**Si:ch211-183d21.1 (si:ch211-183d21.1) in Danio rerio**

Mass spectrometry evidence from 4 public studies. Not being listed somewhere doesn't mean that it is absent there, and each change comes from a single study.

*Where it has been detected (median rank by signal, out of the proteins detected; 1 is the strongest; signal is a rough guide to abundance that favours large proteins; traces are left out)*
- embryo	rank 2300 of 7700 (1 study)
- PAC2 cells	rank 2900 of 6400 (1 study)
- atrium	rank 2900 of 5300 (1 study)
- larval trunk	rank 3200 of 5700 (1 study)
- ventricle	rank 3500 of 5000 (1 study)

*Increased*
- day 14 (stationary phase) vs day 8 (exponential phase) — zebrafish PAC2 embryonic cell line cultured cells — 1.6× (n=4)
- day 28 (late stationary phase) vs day 4 (early exponential phase) — zebrafish PAC2 embryonic cell line cultured cells — 2.3× (n=3)
- day 18 (early stationary phase) vs day 7 (mid-exponential phase) — zebrafish PAC2 embryonic cell line cultured cells — 1.8× (n=3)